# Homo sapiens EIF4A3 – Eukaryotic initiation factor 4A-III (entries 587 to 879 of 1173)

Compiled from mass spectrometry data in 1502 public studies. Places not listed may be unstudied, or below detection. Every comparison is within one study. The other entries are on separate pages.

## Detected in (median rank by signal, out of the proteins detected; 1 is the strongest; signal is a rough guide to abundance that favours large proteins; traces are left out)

CHME3 cells — no. 730 of 3800 (1 study)
prostate — no. 600 of 2500 (3 studies, 420 to 830)
endothelial colony forming cells — no. 1100 of 8300 (1 study)
mature monocyte-derived dendritic cells (Homo sapiens with human herpesvirus 2) — no. 740 of 3800 (1 study)
HCC38 cells — no. 370 of 960 (1 study)
skull — no. 780 of 4200 (2 studies, 770 to 790)
MCF10A cells — no. 700 of 3400 (11 studies, middle half 400 to 810)
H226 cells — no. 680 of 3100 (1 study)
bile duct — no. 820 of 4600 (1 study)
UPMD2 cells — no. 680 of 3200 (1 study)
colorectal tumor — no. 770 of 4000 (5 studies, 570 to 1600)
LGG275 astrocytoma cells — no. 890 of 5300 (1 study)
A549 cells (Homo sapiens with Simian adenovirus Y25 with Severe acute respiratory syndrome coronavirus 2) — no. 980 of 6400 (1 study)
HFE145 cells — no. 600 of 2400 (1 study)
induced hepatocytes — no. 940 of 5900 (1 study)
AC16 cells (Homo sapiens with Severe acute respiratory syndrome coronavirus 2) — no. 810 of 4400 (1 study)
pericytes (Homo sapiens with Severe acute respiratory syndrome coronavirus 2) — no. 990 of 6500 (1 study)
exocrine pancreas parenchyma — no. 610 of 2500 (1 study)
HPAC cells — no. 610 of 2400 (3 studies, 470 to 720)
PL45 cells — no. 620 of 2500 (1 study)
ReN-derived astrocytes — no. 600 of 2300 (1 study)
placenta — no. 500 of 1600 (3 studies, 330 to 510)
HCC1937 cells — no. 800 of 4100 (1 study)
stem cell-derived islets — no. 860 of 4700 (1 study)
alveoli — no. 470 of 1400 (1 study)
nasal epithelium ALI culture (Homo sapiens with Severe acute respiratory syndrome coronavirus 2) — no. 830 of 4300 (1 study)
fibroblastic foci — no. 570 of 2000 (2 studies, 460 to 680)
lung alveoli — no. 520 of 1700 (1 study)
valve interstitial cells — no. 1100 of 7600 (1 study)
Huh-7 Lunet cells — no. 660 of 2700 (1 study)
spleen — no. 720 of 3200 (1 study)
A549 cells (Homo sapiens with Severe acute respiratory syndrome coronavirus 2) — no. 810 of 4100 (4 studies, 400 to 1100)
head and neck squamous cell carcinoma tumor — no. 1200 of 9200 (1 study)
neutrophils — no. 710 of 3100 (4 studies, 500 to 1000)
AMO-1 cells — no. 820 of 3900 (2 studies, 380 to 1300)
HFF-1 cells — no. 890 of 4700 (4 studies, 400 to 1500)
stem cell-derived cardiomyocyte aggregates — no. 820 of 4000 (1 study)
nasal epithelium ALI culture — no. 860 of 4300 (1 study)
ascending colon — no. 620 of 2300 (1 study)
bronchial epithelial cells — no. 800 of 3700 (3 studies, 290 to 1700)
mature scar — no. 490 of 1400 (1 study)
pheochromocytoma cells — no. 790 of 3600 (1 study)
pancreatic ductal adenocarcinoma xenograft (Homo sapiens with Mus musculus) — no. 700 of 2800 (1 study)
EBC-1 cells — no. 930 of 5000 (2 studies, 860 to 1000)
granulosa cells — no. 840 of 4000 (4 studies, 640 to 1000)
bone marrow mesenchymal progenitor cells — no. 780 of 3500 (1 study)
aortic endothelial cells — no. 1000 of 6100 (2 studies, 890 to 1200)
blood neutrophils — no. 830 of 3800 (9 studies, middle half 770 to 1100)
pelvis bone marrow — no. 1000 of 5500 (1 study)
HGEK-16 gingival keratinocytes (Homo sapiens with Aggregatibacter aphrophilus) — no. 770 of 3300 (1 study)
ovary — no. 810 of 3600 (2 studies, 740 to 880)
ACH-3P cells — no. 690 of 2600 (1 study)
blood outgrowth endothelial cells — no. 1200 of 8300 (1 study)
mature monocyte-derived dendritic cells — no. 840 of 3800 (1 study)
anus — no. 690 of 2600 (1 study)
brain — no. 950 of 4900 (4 studies, 920 to 2000)
melanoma tumor — no. 710 of 2700 (1 study)
HPDE cells — no. 690 of 2500 (1 study)
OKF6/TERT1 cells — no. 880 of 4100 (1 study)
olfactory mucosa — no. 800 of 3300 (1 study)
iPSC-derived retinal pigment epithelium — no. 1200 of 7600 (1 study)
pancreatic tumor — no. 990 of 5100 (4 studies, 580 to 1300)
SW480 and SW620 cells — no. 840 of 3700 (1 study)
monocyte-derived mature dendritic cells (Homo sapiens with Human alphaherpesvirus 2) — no. 870 of 3900 (1 study)
Hs 766T cells — no. 680 of 2400 (2 studies, 560 to 800)
prostate cancer organoids — no. 1200 of 7100 (1 study)
iPSC-derived microglia — no. 1100 of 6500 (3 studies, 640 to 1300)
NCH82 cells — no. 720 of 2600 (1 study)
mature monocyte-derived dendritic cells (Homo sapiens with human herpesvirus 1) — no. 860 of 3800 (1 study)
metastatic pancreatic ductal adenocarcinoma tumor — no. 1200 of 7000 (1 study)
RC-K8 cells — no. 1300 of 7800 (1 study)
nasal mucosa — no. 890 of 4000 (1 study)
intestinal organoid monolayers (Homo sapiens with microbial community) — no. 1100 of 6300 (1 study)
colon goblet cells — no. 1200 of 6800 (1 study)
Patu-T cells — no. 760 of 2800 (1 study)
pancreatic stroma — no. 650 of 2000 (1 study)
HMEC-1 cells — no. 840 of 3300 (1 study)
UPMM3 cells — no. 820 of 3200 (1 study)
MDA-MB-436 cells — no. 590 of 1600 (1 study)
meibomian gland carcinoma cells — no. 890 of 3800 (1 study)
circulating osteoprogenitor cells — no. 780 of 2900 (1 study)
HGEK-16 gingival keratinocytes — no. 820 of 3100 (1 study)
dermal lymphatic endothelial cells — no. 1000 of 4600 (1 study)
SUIT-2 cells — no. 710 of 2300 (2 studies, 510 to 900)
vertebra bone marrow — no. 1100 of 5400 (1 study)
B cells — no. 800 of 2900 (3 studies, 340 to 890)
endometrial organoids — no. 480 of 1100 (1 study)
olfactory neuroepithelial cells — no. 800 of 2900 (1 study)
786-O cells — no. 650 of 1900 (2 studies, 580 to 720)
OCI-Ly1 cells — no. 1300 of 7900 (1 study)
oral squamous cell carcinoma tissue — no. 620 of 1700 (1 study)
KGN cells — no. 960 of 4100 (3 studies, 720 to 1600)
bone marrow — no. 930 of 3800 (2 studies, 930 to 940)
SGBS preadipocytes — no. 770 of 2600 (1 study)
MDA-MB-415 cells — no. 960 of 4000 (1 study)
monocyte-derived mature dendritic cells (Homo sapiens with Human alphaherpesvirus 1) — no. 940 of 3900 (1 study)
monocyte-derived mature dendritic cells — no. 940 of 3900 (1 study)
Huh7 cells (Homo sapiens with Poliovirus) — no. 640 of 1800 (1 study)
HGEK-16 gingival keratinocytes (Homo sapiens with Aggregatibacter aphrophilus with Aggregatibacter actinomycetemcomitans) — no. 880 of 3300 (1 study)
SUIT-2.028 cells — no. 640 of 1700 (1 study)
skin — no. 900 of 3400 (11 studies, middle half 530 to 1200)
kidney — no. 920 of 3600 (6 studies, 630 to 1400)
MKN45 cells — no. 760 of 2400 (1 study)
Huh7 cells (Homo sapiens with Dengue virus) — no. 660 of 1800 (1 study)
monocyte-derived macrophages — no. 1000 of 4300 (9 studies, middle half 800 to 1300)
synovial fibroblasts — no. 1200 of 6000 (1 study)
bronchoalveolar lavage fluid — no. 1100 of 4600 (1 study)
RERF-LC-KJ cells — no. 890 of 3300 (1 study)
macrophages — no. 940 of 3600 (2 studies, 860 to 1000)
CFPAC-1 cells — no. 730 of 2200 (2 studies, 560 to 910)
MRC-5 cells (Homo sapiens with Simian adenovirus Y25 with Severe acute respiratory syndrome coronavirus 2) — no. 1200 of 5900 (1 study)
temporal lobe — no. 980 of 3800 (1 study)
SQ20B cells — no. 900 of 3200 (1 study)
dermis — no. 800 of 2500 (2 studies, 780 to 820)
gastric tumor tissue — no. 620 of 1500 (1 study)
cardiac fibroblasts — no. 900 of 3200 (2 studies, 780 to 1000)
placental villi (Homo sapiens with Zika virus) — no. 910 of 3200 (1 study)
ileum — no. 960 of 3500 (1 study)
SK-N-SH cells (Homo sapiens with Severe acute respiratory syndrome coronavirus 2) — no. 1100 of 4600 (1 study)
differentiated SH-SY5Y cells — no. 590 of 1300 (1 study)
lung — no. 940 of 3400 (9 studies, middle half 770 to 1000)
bone marrow mesenchymal stromal cells — no. 1100 of 4800 (2 studies, 1100 to 1200)
iris — no. 860 of 2800 (1 study)
cartilage chondrocytes — no. 910 of 3100 (1 study)
placental villi — no. 930 of 3200 (1 study)
ABC-1 cells — no. 950 of 3300 (1 study)
air-liquid interface bronchial epithelial cultures (Homo sapiens with Rhinovirus C) — no. 720 of 1900 (1 study)
tubulointerstitium — no. 590 of 1300 (1 study)
BT40 cells — no. 1100 of 4600 (1 study)
monocyte-derived dendritic cells — no. 760 of 2100 (1 study)
myoblasts — no. 860 of 2700 (2 studies, 790 to 930)
kidney tubulointerstitium — no. 1400 of 6800 (1 study)
gingival crevicular fluid (Homo sapiens with microbial community) — no. 830 of 2500 (1 study)
bone marrow plasma cells — no. 1200 of 4900 (2 studies, 780 to 1600)
HCA2 fibroblasts — no. 750 of 2000 (1 study)
hippocampal graft (Homo sapiens with Mus musculus) — no. 1500 of 7600 (1 study)
myoblasts (Homo sapiens with Zika virus) — no. 970 of 3300 (1 study)
lung airway cells — no. 650 of 1500 (1 study)
breast — no. 810 of 2300 (6 studies, 640 to 1300)
QH cells — no. 1000 of 3500 (1 study)
teratoma — no. 1000 of 3400 (1 study)
small intestine epithelium — no. 520 of 890 (1 study)
colon mucosa — no. 1000 of 3300 (3 studies, 840 to 1100)
medulla oblongata — no. 940 of 2900 (1 study)
gingival fibroblasts (Homo sapiens with Human alphaherpesvirus 1) — no. 1300 of 5200 (1 study)
THP-1 cells (Homo sapiens with Mycobacterium marinum) — no. 970 of 3100 (1 study)
LM2 cells — no. 1500 of 7400 (1 study)
proximal colon — no. 690 of 1600 (1 study)
intestinal organoids — no. 610 of 1200 (2 studies, 210 to 1000)
distal colon — no. 700 of 1600 (1 study)
UPMM2 cells — no. 970 of 3000 (1 study)
iPSC-derived macrophages — no. 1200 of 4500 (4 studies, 620 to 1500)
urinary bladder — no. 990 of 3100 (2 studies, 740 to 1200)
Huh7 cells (Homo sapiens with Zika virus) — no. 760 of 1800 (1 study)
intervertebral disc — no. 670 of 1400 (1 study)
SU-DIPGXIII cells — no. 920 of 2600 (1 study)
paraganglioma — no. 1100 of 3500 (1 study)
dental pulp stem cells — no. 1200 of 4400 (1 study)
meninges — no. 1000 of 3100 (1 study)
sonicate fluid — no. 940 of 2700 (1 study)
upper respiratory tract swabs (Homo sapiens with Severe acute respiratory syndrome coronavirus 2) — no. 630 of 1200 (1 study)
aortic smooth muscle cells — no. 1300 of 5300 (1 study)
myotubes — no. 920 of 2500 (3 studies, 820 to 1500)
hepatocytes — no. 1100 of 3500 (7 studies, 970 to 1600)
frontal cortex — no. 1200 of 4100 (3 studies, 740 to 2700)
kidney tubules — no. 1300 of 5000 (1 study)
NUGC-4 cells — no. 890 of 2300 (1 study)
foreskin fibroblasts — no. 1000 of 3000 (3 studies, 570 to 1200)
white matter — no. 1300 of 5200 (2 studies, 1300 to 1400)
oral squamous cell carcinoma — no. 1300 of 4600 (1 study)
H292 cells — no. 770 of 1700 (1 study)
pleura — no. 1400 of 5500 (1 study)
Tig120 fibroblasts — no. 1100 of 3500 (1 study)
breast lobules — no. 570 of 900 (1 study)
testicular peritubular cells — no. 970 of 2600 (2 studies, 650 to 1300)
thoracic aorta — no. 1600 of 6800 (1 study)
NCI-H292 cells — no. 880 of 2000 (1 study)
glomeruli — no. 780 of 1600 (3 studies, 220 to 1400)
thyroid — no. 860 of 1900 (3 studies, 800 to 1100)
terminal ileum — no. 770 of 1500 (1 study)
H1975 cells — no. 1100 of 3000 (1 study)
dermal fibroblasts — no. 1500 of 5700 (9 studies, middle half 910 to 1600)
skull bone marrow — no. 1300 of 4300 (1 study)
epiretinal membrane — no. 690 of 1200 (1 study)
prefrontal cortex — no. 1900 of 8500 (1 study)
metastatic tumor — no. 940 of 2100 (1 study)
gastric tumor stroma — no. 810 of 1500 (1 study)
liver — no. 1400 of 4700 (21 studies, middle half 990 to 1600)
lymph node — no. 930 of 2000 (1 study)
blood — no. 1200 of 3400 (1 study)
alveolar type 2 epithelial cells — no. 1100 of 2600 (1 study)
kidney cortex — no. 1200 of 3100 (3 studies, 400 to 1200)
liver spheroids — no. 1600 of 5900 (1 study)
entorhinal cortex — no. 1500 of 4800 (1 study)
gingival epithelial cells — no. 710 of 1100 (1 study)
menstrual blood-derived mesenchymal stem cells — no. 760 of 1300 (1 study)
skeletal muscle myotubes — no. 1200 of 3400 (2 studies, 930 to 1600)
cultured adipocytes — no. 1700 of 6000 (1 study)
colon submucosa/wall — no. 1200 of 3000 (1 study)
glioblastoma tumor — no. 1200 of 3100 (1 study)
appendix — no. 980 of 2000 (1 study)
olfactory bulb — no. 1200 of 3000 (2 studies, 1000 to 1400)
middle temporal gyrus — no. 1300 of 3200 (1 study)
skeletal muscle fibers — no. 1100 of 2300 (2 studies, 880 to 1200)
glomerulus — no. 950 of 1800 (4 studies, 870 to 1100)
surgical drain fluid — no. 920 of 1700 (1 study)
intervertebral disc (Homo sapiens with Mycobacterium tuberculosis) — no. 840 of 1400 (1 study)
lung microvascular endothelial cells — no. 1500 of 4600 (1 study)
sensorimotor cortex — no. 1300 of 3200 (1 study)
BeWo b30 cells — no. 1400 of 4000 (1 study)
duodenum — no. 830 of 1300 (2 studies, 670 to 990)
esophageal epithelium — no. 1100 of 2500 (1 study)
bronchial epithelial cells (Homo sapiens with Severe acute respiratory syndrome-related coronavirus) — no. 1700 of 5400 (1 study)
pancreatic tumor stroma — no. 1000 of 1900 (1 study)
hepatocyte spheroids — no. 1300 of 3200 (3 studies, 1200 to 1300)
bronchial epithelial cells (Homo sapiens with Severe acute respiratory syndrome coronavirus 2) — no. 1700 of 5400 (1 study)
heart — no. 1400 of 3500 (4 studies, 560 to 2000)
carotid artery — no. 1100 of 2200 (1 study)
primary hepatocytes — no. 1700 of 5400 (2 studies, 1300 to 2200)
reticulocytes — no. 810 of 1200 (1 study)
heart left ventricle — no. 2000 of 6800 (2 studies, 1900 to 2000)
high-grade glioma — no. 1400 of 3500 (2 studies, 1200 to 1600)
WI-38 cells — no. 1200 of 2500 (1 study)
chorionic villi — no. 930 of 1500 (1 study)
HCT-15 cells — no. 1800 of 5900 (2 studies, 120 to 3600)
coronary artery smooth muscle cells — no. 1400 of 3600 (2 studies, 1300 to 1500)
3D bone model — no. 1400 of 3300 (1 study)
visceral adipose tissue — no. 1200 of 2300 (1 study)
trigeminal ganglion — no. 1200 of 2300 (1 study)
perirhinal cortex — no. 1700 of 4900 (1 study)
CA1 region of hippocampus — no. 1800 of 5300 (1 study)
soleus muscle — no. 1500 of 3600 (1 study)
tumor interstitial fluid — no. 1200 of 2200 (1 study)
HFF-1 cells (Homo sapiens with Monkeypox virus) — no. 1400 of 3000 (1 study)
aortic valve — no. 1600 of 3800 (1 study)
epithelial cells — no. 1400 of 2900 (1 study)
adipocytes — no. 1500 of 3000 (1 study)
adrenal medulla — no. 1300 of 2400 (1 study)
brown adipocytes — no. 1500 of 3100 (1 study)
HepaRG cells — no. 1300 of 2300 (2 studies, 1000 to 1600)
carotid atherosclerotic plaque — no. 1900 of 4400 (1 study)
left ventricle myocardium — no. 1500 of 2800 (1 study)
hepatic progenitor cells — no. 1600 of 3400 (1 study)
left atrium — no. 2100 of 5300 (1 study)
type 1 skeletal muscle fibers — no. 1200 of 1900 (1 study)
right atrium — no. 2100 of 5200 (2 studies, 1900 to 2200)
left ventricle — no. 2000 of 5000 (3 studies, 1600 to 2100)
meningioma — no. 1300 of 2100 (1 study)
thrombus — no. 1400 of 2300 (1 study)
brainstem — no. 1900 of 4000 (1 study)
myocardium — no. 1600 of 2800 (1 study)
cytotrophoblast progenitor cells — no. 1600 of 2900 (1 study)
hepatocyte-like cells — no. 1700 of 3300 (1 study)
cerebral cortex — no. 2300 of 5500 (5 studies, 530 to 3600)
amnion — no. 1400 of 2100 (1 study)
substantia nigra — no. 2200 of 5200 (1 study)
differentiated neural progenitor cells — no. 2400 of 5900 (1 study)
femoral artery — no. 1900 of 3600 (1 study)
hTERT-BJ-5ta fibroblasts — no. 1600 of 2300 (1 study)
hippocampus — no. 2300 of 4700 (2 studies, 1800 to 2800)
right atrial appendage — no. 2100 of 3900 (1 study)
skeletal muscle — no. 1800 of 3100 (8 studies, middle half 1200 to 2300)
tear fluid — no. 1900 of 3200 (2 studies, 1700 to 2100)
interventricular septum — no. 2600 of 5400 (1 study)
sputum — no. 1800 of 2600 (1 study)
temporal cortex — no. 2500 of 4800 (2 studies, 2400 to 2500)
subcutaneous adipose tissue — no. 2300 of 3900 (3 studies, 1200 to 2400)
mitral valve — no. 2000 of 3000 (1 study)
sperm — no. 3000 of 5000 (4 studies, 2000 to 3200)
HFF cells infected with parasites (Toxoplasma gondii with Homo sapiens) — no. 2700 of 4000 (1 study)
germinal vesicle oocytes — no. 3800 of 6000 (1 study)

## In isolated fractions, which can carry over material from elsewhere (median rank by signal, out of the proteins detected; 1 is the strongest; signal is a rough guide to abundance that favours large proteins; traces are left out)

H1299 cells, nuclear inclusions — no. 30 of 3300 (1 study)
JEG-3 cells, extracellular vesicles — no. 22 of 1600 (1 study)
HEK293 cells, chromatin — no. 49 of 4500 (1 study)
HEK293T cells, microsomes — no. 67 of 6400 (1 study)
K562 cells, lysosomal insoluble fraction — no. 57 of 3600 (1 study)
HEK293F cells, nucleus — no. 71 of 5100 (1 study)
BLaER1 cells, chromatin — no. 70 of 4800 (1 study)
NCI-H358 tumoroids, extracellular matrix extract — no. 52 of 2500 (1 study)
coronary artery endothelial cells, nucleus — no. 38 of 1200 (1 study)
KBM-7 cells, chromatin — no. 71 of 3200 (1 study)
foreskin fibroblasts, nucleus — no. 89 of 4500 (1 study)
U2OS cells, chromatin — no. 82 of 3600 (2 studies, 69 to 96)
naive pluripotent stem cells, chromatin — no. 100 of 5600 (1 study)
T128 cells, cell surface — no. 80 of 2800 (1 study)
rhabdomyosarcoma cells, membranes — no. 100 of 4500 (1 study)
REH cells, nucleus — no. 60 of 1400 (1 study)
Jurkat cells, nucleus — no. 78 of 1900 (1 study)
U2OS cells, nucleus — no. 90 of 2300 (2 studies, 72 to 110)
SU-DHL-5 cells, chromatin — no. 120 of 3400 (1 study)
trophectoderm stem cells, cell surface — no. 71 of 1000 (1 study)
HEK293 cells, Sarkosyl-soluble fraction — no. 130 of 3300 (1 study)
pancreatic cancer cell lines, nucleus — no. 120 of 2800 (1 study)